# Bacillus subtilis mhqA (Putative ring-cleaving dioxygenase MhqA)

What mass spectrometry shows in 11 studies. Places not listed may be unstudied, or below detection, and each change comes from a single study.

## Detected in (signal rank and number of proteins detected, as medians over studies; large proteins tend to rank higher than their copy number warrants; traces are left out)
  spores and germinating cells	#140 of 1500 (1 study)
  spores	#500 of 1500 (2 studies, 340 to 660)
  pellicle biofilm	#970 of 2500 (1 study)
  cultured cells	#880 of 1700 (5 studies, 460 to 1000)

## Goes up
  cytosolic proteins of Bacillus subtilis 168 trp+ grown in Belitsky minimal medium; 1 mM diamide for 1 h vs untreated control: 3.2-fold (n=3)
  Bacillus subtilis PY79 wild-type cells; 3% ethanol (60 min) vs untreated: 2.4-fold (n=3)
  Bacillus subtilis PY79 cells with clean deletion of rsbRA-rsbS and all other stressosome components; 3% ethanol (60 min) vs untreated, in stressosome deletion strain: 2-fold (n=3)
  Bacillus subtilis PY79 cells with stop codons in rsbRA and rsbS and deletion of other stressosome components; 3% ethanol (60 min) vs untreated, in rsbRA/rsbS stop-codon strain: 2.3-fold (n=3)
  Bacillus subtilis cultures grown in LB medium at 37 °C; 30 min at 54 °C vs before heat shock, ymcA deletion: 2-fold (n=3)